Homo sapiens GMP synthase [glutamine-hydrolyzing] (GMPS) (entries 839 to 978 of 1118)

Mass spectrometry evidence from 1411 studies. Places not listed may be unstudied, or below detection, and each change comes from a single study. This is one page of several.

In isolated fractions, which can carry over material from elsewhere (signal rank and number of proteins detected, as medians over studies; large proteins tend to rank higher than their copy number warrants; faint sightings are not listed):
• PANC-1 cells, culture medium — rank 410 of 2800 (1 study)
• Jurkat cells, extracellular vesicles — rank 440 of 3100 (2 studies, 440 to 450)
• HEK293F cells, cytosol — rank 430 of 2900 (1 study)
• HBEC34-KT cells, culture medium — rank 580 of 5000 (1 study)
• U937 cells, culture medium — rank 380 of 2100 (1 study)
• iPSC-derived cortical neurons, insoluble fraction — rank 470 of 3200 (1 study)
• HCT116 cells, culture medium — rank 410 of 2400 (2 studies, 360 to 460)
• OE21 cells, culture medium — rank 290 of 1200 (1 study)
• LNCaP cells, extracellular vesicles — rank 520 of 3800 (1 study)
• SiHa cells, cytoplasm — rank 400 of 2200 (1 study)
• fibroblasts, nucleus — rank 710 of 6600 (1 study)
• MCF7 cells, extracellular vesicles — rank 460 of 2600 (1 study)
• HS-5 cells, culture medium — rank 400 of 1900 (1 study)
• C-33 A cells, cytoplasm — rank 430 of 2300 (1 study)
• MDA-MB-231 cells, culture medium — rank 500 of 2800 (2 studies, 320 to 670)
• brain microvascular endothelial cells, extracellular vesicles — rank 510 of 2900 (1 study)
• HNSCC cell lines, culture medium — rank 530 of 3000 (1 study)
• JEG-3 cells, extracellular vesicles (Homo sapiens with Zika virus) — rank 400 of 1600 (1 study)
• HCT116 cells, nucleus — rank 540 of 2900 (2 studies, 480 to 610)
• MOLM-14 cells, extracellular vesicles — rank 540 of 2800 (1 study)
• fibroblasts, nucleus (Homo sapiens with Murine respirovirus) — rank 820 of 6600 (1 study)
• SW480 cells, culture medium — rank 630 of 3700 (2 studies, 460 to 800)
• PC-3 cells, extracellular vesicles — rank 630 of 3600 (1 study)
• foreskin fibroblasts, cytoplasm — rank 810 of 5900 (1 study)
• engineered vascular tissue, ECM-enriched extract (guanidine) — rank 940 of 7800 (1 study)
• HCT116 cells, extracellular vesicles — rank 460 of 1800 (1 study)
• RPMI 8226 cells, cell surface — rank 540 of 2600 (2 studies, 330 to 750)
• HEK293T cells, culture medium — rank 420 of 1600 (1 study)
• BEAS-2B cells, cytoplasm — rank 660 of 3800 (1 study)
• pancreatic cancer cell lines, cell surface — rank 640 of 3600 (1 study)
• engineered vascular tissue, soluble extract — rank 990 of 8100 (1 study)
• brain microvascular endothelial cells, culture medium — rank 460 of 1700 (1 study)
• HEK293 cells, culture medium — rank 570 of 2500 (1 study)
• KG-1a cells, SMA-resistant membranes — rank 600 of 2700 (1 study)
• pancreatic ductal adenocarcinoma cells, secretome — rank 650 of 3100 (1 study)
• glioblastoma cells, culture medium — rank 570 of 2300 (2 studies, 510 to 620)
• fibroblasts, organelles (Homo sapiens with Murine respirovirus) — rank 990 of 6700 (1 study)
• vascular smooth muscle cells, extracellular vesicles — rank 760 of 3900 (1 study)
• angular gyrus, sarkosyl-insoluble fraction — rank 780 of 4000 (1 study)
• HEK293T cells, extracellular vesicles — rank 570 of 2100 (2 studies, 550 to 590)
• kidney organoids, cellular fraction — rank 820 of 4100 (1 study)
• KM12L4a cells, culture medium — rank 680 of 2700 (1 study)
• fibroblasts, organelles — rank 1100 of 6700 (1 study)
• RKO cells, culture medium — rank 620 of 2200 (1 study)
• 16HBE14o- cells, microvesicles — rank 820 of 3800 (1 study)
• MDA-MB-231 cells, cytosol — rank 870 of 4200 (1 study)
• HEK293 cells, nucleoplasm — rank 810 of 3700 (2 studies, 470 to 1200)
• H1299 cells, nuclear inclusions — rank 770 of 3300 (1 study)
• HT-29 cells, extracellular vesicles — rank 660 of 2300 (1 study)
• LAPC-4 cells, extracellular vesicles — rank 1000 of 5600 (1 study)
• RPE1 cells, DNA-protein cross-links — rank 650 of 2200 (1 study)
• IMR-90 cells, insoluble fraction — rank 1200 of 7300 (1 study)
• umbilical vein endothelial cells, mitochondria (Homo sapiens with Acinetobacter baumannii) — rank 740 of 2600 (1 study)
• kidney organoids, extracellular matrix — rank 880 of 3500 (1 study)
• neuroblastoma xenograft, plasma membrane — rank 890 of 3300 (1 study)
• iPSC-derived motor neurons, synaptosomes — rank 920 of 3300 (1 study)
• A549 cells, early endosomes (Homo sapiens with Influenza A virus) — rank 1500 of 7400 (1 study)
• K562 cells, lysosomes — rank 1100 of 3700 (1 study)
• A549 cells, late endosomes (Homo sapiens with Influenza A virus) — rank 1700 of 7200 (1 study)
• NB-EBC1 cells, plasma membrane — rank 1500 of 5000 (1 study)
• cerebral cortex, synaptoneurosomes — rank 1600 of 5400 (1 study)

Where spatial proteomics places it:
• cytosol — U2OS cells, HEK293 cells, THP-1 cells, HaCaT cells, iPSC-CMs, CFBE41o- cells, A549 cells
• nucleus (UniProt gives cytoplasm and cytosol) — NCI-H1568 cells, NCI-H1975 cells, NCI-H2009 cells, SGBS preadipocytes

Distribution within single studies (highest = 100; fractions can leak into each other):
• HBMEC/ciB cells crude membranes 100, HBMEC/ciB cells plasma membrane 99, hCMEC/D3 cells crude membranes 50, hCMEC/D3 cells plasma membrane 48
• HCC1937 cells 100, HCC1569 cells 85, SK-BR-3 cells 81, HCC70 cells 73, down to HCC1187 cells 57
• induced pluripotent stem cells 100, neural progenitor cells 69, cortical neurons 32
• liver sinusoidal endothelial cells 100, hepatic stellate cells 64, Kupffer cells 21, hepatocytes 5
• embryoid bodies 100, induced pluripotent stem cells 99, foreskin fibroblasts 57
• REH cells cell surface 100, RS4;11 cells cell surface 99, BEL-1 cells cell surface 98, TOM-1 cells cell surface 78, down to SUP-B15 cells cell surface 36
• HEL92.1.7 cells 100, OCI-AML2 cells 97, SET-2 cells 89, SIG-M5 cells 88, down to ML-2 cells 44
• RPMI-7951 cells 100, A375 cells 89, SH-4 cells 86, SK-MEL-1 cells 75, down to SK-MEL-3 cells 47
• COR-L24 cells 100, KYSE-270 cells 90, SU.86.86 cells 62, TT cells 42
• MIA PaCa-2 cells 100, PL45 cells 71, Hs 766T cells 34, AsPC-1 cells 14
• fractions of trophectoderm stem cells: whole 100, extracellular vesicles 25
• stromal vascular fraction 100, white adipose tissue 60, adipocytes 46
• PH5CH hepatocytes 100, HuH-6 cells 83, HLF cells 81, Hep3B cells 80, down to Huh7 cells 38
• A431 cells 100, K562 cells 86, BLM cells 78, NCI-H1975 cells 62, down to Jurkat cells 33
• Panc 10.05 cells 100, MIA PaCa-2 cells 98, SW1990 cells 83, PANC-1 cells 62, down to AsPC-1 cells 53
• PH5CH cells 100, PH5CH-LTm cells 100, PH5CM-LTb1 cells 93, Huh-6 cells 84, down to Huh7 cells 38
• PANC-1 cells 100, PANC-1 and stellate cell co-culture 87, pancreatic stellate cells 2
• PANC-1 cells 100, PANC-1 and stellate cell co-culture 90, pancreatic stellate cells 6
• NIH:OVCAR-3 cells 100, ES-2 cells 77, A2780 cells 74, OVSAHO cells 73, down to CaOV3 cells 37
• bone marrow reticulocytes 100, reticulocytes 62, red blood cells 29
• fractions of neural stem cells: cytosol 100, whole 86, nucleus 36
• fractions of HEK293T cells: whole 100, microsomes 71, REEP5-positive ER membrane vesicles 51
• fractions of MDA-MB-231 cells: small extracellular vesicles 100, large extracellular vesicles 30, motile vesicles 30, blebbisomes 29

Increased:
• primary B cells isolated from human peripheral blood and cultured; EBV infection (4 days) vs uninfected: 2.3× (n=3)
• primary B cells isolated from human peripheral blood and cultured; EBV infection (7 days) vs uninfected: 2.2× (n=3)
• primary B cells isolated from human peripheral blood and cultured; EBV infection (14 days) vs uninfected: 1.9× (n=3)
• primary B cells isolated from human peripheral blood and cultured; EBV infection (28 days) vs uninfected: 1.9× (n=3)
• concentrated conditioned medium of human bone marrow-derived multipotent stromal cells cultured in serum-free medium; CHIR99021 vs untreated: 1.7× (n=4)
• concentrated conditioned medium of human bone marrow-derived multipotent stromal cells cultured in serum-free medium; CHIR99021 plus IFN-gamma vs untreated: 1.8× (n=4)
• surgically resected breast tissue from patients with triple-negative breast cancer; triple-negative breast tumor vs matched adjacent non-tumor tissue: 1.7× (n=9)
• human Caki-1 clear cell renal carcinoma cells; ERRα shRNA knockdown vs control shRNA: 1.5× (n=3)
• human Calu-3 cells; SARS-CoV-2 infection (24 h) vs mock: 1.5× (n=3)
• formalin-fixed paraffin-embedded tissue from colorectal cancer patients; primary colorectal cancer tumour vs normal colon tissue: 2× (n=16)
• colon tissue from colorectal cancer patients; colorectal cancer tumor vs adjacent normal tissue: 1.6× (n=45)
• colorectal adenocarcinoma tissue of colorectal cancer patients vs colonic mucosa of colorectal cancer patients; colorectal adenocarcinoma vs matched benign colonic mucosa: 1.6× (n=15)
• normal human epidermal keratinocytes cultured from neonatal foreskin; Q-VD-OPh vs DMSO vehicle: 2.7× (n=3)
• crude chromatin fraction of human HEK293 cells; heat shock vs control: 1.9× (n=3)
• urea-soluble insoluble fraction of human HEK293 cells transfected with huntingtin exon 1 constructs; Httex1 72Q-GFP vs GFP alone: 2× (n=3)
• human HEK293T cells; MG132 vs DMSO in cysteine-free medium: 2.4× (n=4)
• human induced pluripotent stem cells 201B7 vs human dermal fibroblasts HDF1388 in culture; iPSC 201B7 vs parental dermal fibroblasts: 3.5× (n=3)
• small extracellular vesicles from the supernatant of human iPSC-derived astrocytes; JC polyomavirus infection (day 14) vs mock infection: 3.9× (n=4)
• small extracellular vesicles from the supernatant of human iPSC-derived astrocytes; JC polyomavirus infection (day 21) vs mock infection: 7.4× (n=4)
• small extracellular vesicles from the supernatant of human iPSC-derived astrocytes; JC polyomavirus infection (day 28) vs mock infection: 8.9× (n=4)
• human iPSC-derived cardiomyocytes; day 60 vs day 5 of maturation, wild type: 2.3× (n=3)
• liver tissue from patients with hepatocellular carcinoma; hepatocellular carcinoma tumor vs adjacent non-tumor tissue: 3.4× (n=124)
• liver tissue of hepatocellular carcinoma patients; hepatocellular carcinoma tumor vs matched adjacent non-tumor tissue: 3.1× (n=8)
• formalin-fixed paraffin-embedded liver tissue from patients with hepatocellular carcinoma; lymphocyte-rich hepatocellular carcinoma vs adjacent normal tissue: 1.9× (n=13)
• immune cell-depleted cell pellets (tumor, hepatocyte and stromal cells) from liver tissue of patients with hepatocellular carcinoma; hepatocellular carcinoma tumor vs adjacent non-tumorous liver: 1.9× (n=29)
• early-stage non-small cell lung cancer tumours; squamous cell carcinoma vs adenocarcinoma: 1.3× (n=32)
• early-stage non-small cell lung cancer tumours; large cell carcinoma vs adenocarcinoma: 1.4× (n=22)
• early-stage non-small cell lung cancer tumours; large cell neuroendocrine carcinoma vs adenocarcinoma: 1.6× (n=10)
• primary non-small cell lung tumours from patients; squamous cell carcinoma vs adenocarcinoma: 2× (n=24)
• cytosol of neutrophils from human blood; neutrophils from G-CSF-treated donors vs healthy donors: 4.7× (n=3)
• formalin-fixed paraffin-embedded pancreas tissue from people; acinar cell carcinoma vs normal: 1.7× (n=9)
• formalin-fixed paraffin-embedded pancreas tissue from people; pancreatoblastoma vs normal: 2× (n=9)
• human PaTu-8902 pancreatic cancer cells; 5 uM brequinar (7 days) vs DMSO: 1.6× (n=3)
• human U-2 OS osteosarcoma cells; CPSF6 knockdown vs non-silencing control, both at 37 °C: 1.5× (n=4)
• human U-2 OS osteosarcoma cells; CPSF6 knockdown vs non-silencing control, both at 32 °C: 1.6× (n=4)
• chromatin fraction of human U2OS ARH3 knockout cells; olaparib vs DMSO, both ARH3 knockout with 90 min H2O2: 2.1× (n=4)
• chromatin fraction of human U2OS cells; H2O2 (20 min) vs untreated: 2.1× (n=4)
• chromatin fraction of human U2OS cells; H2O2 (60 min) vs untreated: 2× (n=4)
• urothelial bladder cancer tissue from patients; stage T2-T3 grade 3 vs stage Ta grade 1 tumours: 2.9× (n=6)

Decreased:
• human 1BR3-hTERT immortalized fibroblasts; 6 Gy irradiation (48 h) vs untreated, in PBRM1 knockout cells: 1.6× (n=2)
• high-abundance-protein-depleted serum from adult humans; COVID-19 patients vs healthy controls: 1.6× (n=7)
• human bone marrow-derived mesenchymal stromal cells expanded in culture; adipogenic differentiation (14 days) vs undifferentiated: 2.7× (n=5)
• cortical neurons differentiated from human induced pluripotent stem cells vs neural progenitor cells differentiated from human induced pluripotent stem cells; neurons vs neural progenitor cells: 2.1× (n=6)
• 10-week cortical organoids differentiated from human induced pluripotent stem cells vs human induced pluripotent stem cells (UCLiOO017-A-1 line); cortical organoids (IDMA medium) vs undifferentiated iPSCs: 2.4× (n=3)
• 10-week cortical organoids differentiated from human induced pluripotent stem cells vs human induced pluripotent stem cells (UCLiOO017-A-1 line); cortical organoids (BrainPhys medium) vs undifferentiated iPSCs: 2.8× (n=3)
• cultured human cells; STM METTL3 inhibitor vs DMSO: 1.4× (n=4)
• human neocortex-derived neuroepithelial stem cell cultures; 90 days of differentiation vs undifferentiated stem cells: 1.9× (n=3)
• human neocortex-derived neuroepithelial stem cell cultures; 120 days of differentiation vs undifferentiated stem cells: 1.7× (n=2)
• adipocytes differentiated in culture from stromal vascular fraction cells of human subcutaneous adipose tissue; rosiglitazone vs solvent control: 1.5× (n=7)
• conditioned medium of human DiFi colorectal cancer cells; 3D bioreactor vs 2D plate culture, exomeres: 6.5× (n=3)
• conditioned medium of human DiFi colorectal cancer cells; 3D bioreactor vs 2D plate culture, supermeres: quantified only in Supermere 2D (n=3)
• embryoid bodies differentiated from human HS980 embryonic stem cells vs human HS980 embryonic stem cells; embryoid body differentiation vs undifferentiated stem cells: 1.3× (n=3)
• human induced pluripotent stem cells undergoing hepatogenic differentiation; day 12 of hepatogenic differentiation vs day 0 undifferentiated: 4.2× (n=4)
• human induced pluripotent stem cells undergoing hepatogenic differentiation; day 12 of HC3X differentiation vs day 0 undifferentiated: 5.4× (n=4)